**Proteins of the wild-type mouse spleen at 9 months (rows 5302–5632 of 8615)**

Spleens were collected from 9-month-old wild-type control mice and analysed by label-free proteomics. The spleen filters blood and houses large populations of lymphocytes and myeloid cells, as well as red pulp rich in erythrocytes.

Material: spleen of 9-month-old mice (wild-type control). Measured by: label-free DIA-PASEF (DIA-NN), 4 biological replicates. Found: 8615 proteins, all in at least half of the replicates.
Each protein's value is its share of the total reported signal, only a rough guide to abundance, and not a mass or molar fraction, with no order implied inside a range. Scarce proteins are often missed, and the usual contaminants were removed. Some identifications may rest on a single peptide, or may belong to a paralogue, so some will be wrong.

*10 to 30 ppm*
  2810408A11Rik
  A0A087WQH8
  A430005L14Rik
  A630001G21Rik
  Aadat
  Aasdhppt
  Abca1
  Abcb6
  Acot8
  Actr8
  Ago3
  Agpat2
  Aim2
  Akap8l
  Angpt1
  Ankrd28
  Ap1s2
  Ap4e1
  Aplf
  Arhgap10
  Arid3a
  Asb2
  Asb6
  Atg12
  Atg2a
  Birc2
  Bloc1s1
  Bloc1s4
  Bod1
  Borcs8
  Brat1
  Btd
  C2cd2
  Calhm6
  Cant1
  Cblb
  Ccdc12
  Ccnt1
  Cd2
  Cd226
  Cdin1
  Cdyl
  Cenpc
  Cep43
  Cep76
  Ces1e
  Cfap20
  Chaf1b
  Chd3
  Chm
  Chmp7
  Chrac1
  Chtop
  Ciao2b
  Cip2a
  Clca4a
  Cmtm7
  Cnih4
  Cnot7
  Cnot8
  Cntrob
  Colec12
  Comtd1
  Copz2
  Coq10a
  Coro2a
  Cracd
  Crybg3
  Crym
  Cuedc2
  Custos
  Cxxc1
  Cyp2u1
  D8Ertd738e
  Dapk2
  Dapp1
  Dennd5b
  Dimt1
  Dnmt3a
  Dusp12
  Echdc3
  Eif2b1
  Ell
  Etnk1
  Exoc3l2
  F8TZM2 (Polyprotein)
  Fam133b
  Fam20b
  Fam210a
  Fam83h
  Fchsd2
  Filip1
  Flvcr1
  Foxo3
  Fxyd1
  Gab1
  Gabarapl1
  Galnt7
  Gas6
  Gcfc2
  Gch1
  Gcsh
  Gdap2
  Gfra2
  Ggact
  Ggcx
  Gm12258
  Gmeb2
  Gngt2
  Gnpnat1
  Gosr2
  Gpat4
  Gtf2e2
  Gtf3c2
  H2-T24
  Habp4
  Has1
  Hbq1b
  Hdac10
  Hdac4
  Heatr6
  Hirip3
  Homer1
  Hspb8
  Idnk
  Ifit1
  Ift22
  Ighv6-6
  Igkv13-85
  Igkv4-57-1
  Igkv4-91
  Igkv7-33
  Iglc2
  Il6st
  Imp3
  Irak1
  Irf2
  Irf9
  Irgm2
  Itprid2
  Kat5
  Keg1
  Kidins220
  Kif15
  Kin
  Klhl40
  Kng2
  Kpna1
  Larp1b
  Ldlr
  Llgl1
  Llph
  Lpl
  Lrrk2
  Ltv1
  Lyplal1
  Maea
  Map1b
  Map3k3
  Map7
  Mapre3
  Mblac1
  Med10
  Med12
  Med17
  Metap1d
  Mettl13
  Mettl2
  Mettl27
  Mib1
  Mical3
  Mon1b
  Morf4l1
  Mpv17
  Mrpl14
  Mrpl27
  Mrpl35
  Mrps14
  Mrps24
  Mrps25
  mt-Nd3
  Mtif2
  Mtpap
  Mvd
  Myadm
  Naa16
  Naa20
  Nadsyn1
  Nagpa
  Natd1
  Nav1
  Ncoa2
  Nde1
  Nectin2
  Nfatc2ip
  Ngdn
  Nkiras2
  Nlrp4b
  Nme4
  Nmt2
  Nom1
  Nos3
  Nsa2
  Nsmce3
  Nsun5
  Nubp2
  Nudt14
  Nxn
  Osbpl7
  Pacs2
  Pafah2
  Parp2
  Pecr
  Pfn2
  Phactr2
  Phc2
  Pigk
  Pih1d1
  Pisd
  Plekho1
  Podxl
  Pogz
  Pold3
  Polr2h
  Polr2j
  Polrmt
  Ppcdc
  Praf2
  Prkaca
  Prkcq
  Prkx
  Prmt9
  Prpf18
  Psmg4
  Ptprd
  Pus7l
  Q80X32 (UPF0461 protein C5orf24 homolog)
  Qrsl1
  R3hdm1
  Rab29
  Rab30
  Rab38
  Rabl3
  Rap1gap2
  Rapgef6
  Rb1
  Rbl1
  Rbms1
  Reep6
  Rexo4
  Rmc1
  Rnf126
  Rpl39
  Rps19bp1
  Rtf2
  Saal1
  Scaf1
  Scaf4
  Scyl3
  Sdsl
  Sec16b
  Sectm1a
  Selenos
  Septin10
  Serpinb8
  Setd2
  Sfr1
  Sgk2
  Siglec10
  Siglec12
  Sin3b
  Sipa1l1
  Slbp
  Slc12a9
  Slc25a17
  Slc29a3
  Slc33a1
  Slc37a2
  Slc9a6
  Slu7
  Smap1
  Smc6
  Smdt1
  Smg8
  Snx7
  Sphk1
  Srcap
  Ss18
  Sspn
  Stn1
  Stx2
  Tamm41
  Tcp11l2
  Tdp1
  Tdrp
  Tex2
  Tfb1m
  Tgfbr2
  Thoc7
  Tlr7
  Tm7sf3
  Tmem168
  Tmem177
  Tmppe
  Tmsb10
  Tmtc3
  Tnfrsf13c
  Tor3a
  Tppp
  Tppp3
  Trip6
  Trmt11
  Trpv2
  Tsc2
  Ttc27
  Ttc9c
  Tyk2
  Tyw5
  Ubl3
  Uhrf2
  Upf3b
  V9GZG5 (Glutamine synthetase)
  Vps26c
  Vps50
  Washc3
  Wdr45b
  Wdr76
  Wnk2
  Xpo6
  Zfand2b
  Znf263